# Rad54l DNA repair and recombination protein RAD54-like, Mus musculus

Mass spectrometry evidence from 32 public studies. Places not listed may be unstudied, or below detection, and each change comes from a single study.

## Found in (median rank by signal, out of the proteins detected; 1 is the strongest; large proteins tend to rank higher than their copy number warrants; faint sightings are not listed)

• fetal liver HSPCs [#1300 of 3800 (1 study)]
• B cells [#3100 of 7500 (1 study)]
• cytotoxic T cells [#3300 of 6000 (1 study)]
• Th2 cells [#3900 of 7200 (2 studies)]
• Ba/F3 cells [#3700 of 5700 (1 study)]
• embryonic stem cells [#4100 of 7200 (5 studies, 2900 to 4900)]
• CGR8 cells [#3900 of 6000 (1 study)]
• pluripotent stem cells [#4300 of 7000 (1 study)]
• spermatogonia [#4500 of 7300 (1 study)]
• CD8+ T cells [#4200 of 6200 (2 studies, 3800 to 4500)]
• MutuDC cells [#4400 of 6400 (1 study)]
• IMG microglial cells [#5000 of 8300 (1 study)]
• blood progenitor cells [#5100 of 8300 (1 study)]
• T cells [#5000 of 7400 (1 study)]

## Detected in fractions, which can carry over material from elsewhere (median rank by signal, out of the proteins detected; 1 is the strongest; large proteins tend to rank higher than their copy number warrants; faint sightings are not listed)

• embryonic stem cells, chromatin [#2300 of 7900 (1 study)]

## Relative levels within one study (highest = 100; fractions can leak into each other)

• fractions of neural stem cells: nucleus 100, whole 62, cytosol 34

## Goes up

• anti-CD40 (40 h) vs naive [B cells purified from lymph nodes of adult C57BL/6 mice]: quantified only in CD40 (n=3)
• anti-CD40 + IL-4 (40 h) vs naive [B cells purified from lymph nodes of adult C57BL/6 mice]: quantified only in CD40 + IL-4 (n=3)
• anti-IgM (40 h) vs naive [B cells purified from lymph nodes of adult C57BL/6 mice]: quantified only in IgM (n=3)
• anti-IgM + anti-CD40 (40 h) vs naive [B cells purified from lymph nodes of adult C57BL/6 mice]: quantified only in IgM + CD40 (n=3); this study has 2 more such comparisons
• late G1 (high phospho-Rb) vs G0/early G1 (low phospho-Rb) [activated OT-1 CD8 T cells expanded in culture from mouse lymph nodes, fixed and sorted by cell cycle phase]: 1.7× (n=3)
• CD3/CD28 stimulation for 48 h vs not stimulated, Foxk1 knockout [CD8+ T cells from wild-type mice]: quantified only in KO 48 h (n=4)
• 48 h of epiblast-like cell induction vs untreated [mouse embryonic stem cells (E14TG2a) differentiated towards epiblast-like cells]: 1.8× (n=4)
• wild-type Citrobacter rodentium infection vs uninfected [intestinal epithelial cells isolated from the colon of mice]: 2.1× (n=2)
• Psmb7 knockout vs ROSA control knockout, both stimulated with LPS [RAW264.7-Dox-Cas9 mouse macrophage cells with Cas9 induced by doxycycline]: 1.6× (n=3)

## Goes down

• Myc knockout vs control [splenic follicular B cells from mice, sorted and activated in culture with anti-IgM and IL-4 for 24 h]: quantified only in Control (n=3)
• rapamycin vs no rapamycin, both with anti-IgM + anti-CD40 + IL-4 [primary B cells from mouse lymph nodes, activated in culture]: 12× (n=3)
• TLR9 ligand added vs none, in Rock1 knockout B cells stimulated with anti-IgM and anti-CD40 [splenic CD23+ B cells from mice, purified and stimulated in vitro]: 1.3× (n=4)
• midostaurin (100 nM, 24 h) vs untreated [subcellular fractions of mouse Ba/F3 cells expressing FLT3-ITD in the juxtamembrane domain]: 3.1× (n=3)
• SGC-0946 vs DMSO [mouse CD8 T cells activated and expanded in culture for 8 days]: 1.8× (n=4)
• serum/LIF steady state vs 2iL ground state [mouse E14Tg2a embryonic stem cells]: 1.6× (n=3)
• 2iL to serum/LIF for 1 day vs 2iL [mouse E14Tg2a embryonic stem cells]: 1.6× (n=3)
• 2iL to serum/LIF for 7 days vs 2iL [mouse E14Tg2a embryonic stem cells]: 1.7× (n=3)
• 50 nM rapamycin (40 h) vs DMSO in Ctu1 knockout cells [mouse EPP2 pancreatic cancer cells with doxycycline-induced Cas9]: 2× (n=5)
• 50 nM rapamycin (40 h) vs DMSO in Elp3 knockout cells [mouse EPP2 pancreatic cancer cells with doxycycline-induced Cas9]: 1.8× (n=5)
• CpG vs mock [MutuDC dendritic cell line from mouse]: 2.6× (n=3)
• LPS vs untreated, in ROSA control knockout cells [RAW264.7-Dox-Cas9 mouse macrophage cells with Cas9 induced by doxycycline]: 4.3× (n=3)
• zygotene vs leptotene spermatocytes [sorted male germ cells from mouse testis]: 7.6× (n=3)
• early diplotene vs late pachytene spermatocytes [sorted male germ cells from mouse testis]: 2× (n=3)

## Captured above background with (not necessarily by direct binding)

• HA-IKZF1 wild-type pull-down vs control cells pull-down [anti-HA pull-downs from mouse B3 pre-B cells]: 14× (n=3)

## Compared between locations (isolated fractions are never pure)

• nucleus vs whole cell input [mouse neural stem cells]: 1.6× higher (n=4)
• nucleus vs cytosol [mouse neural stem cells]: 2.9× higher (n=4)

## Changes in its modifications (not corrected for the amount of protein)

• S49 phosphorylation (UID114150): 1 Gy X-rays vs unirradiated, 5 min after irradiation [mouse IB10 embryonic stem cells]: 2.1× higher (n=6)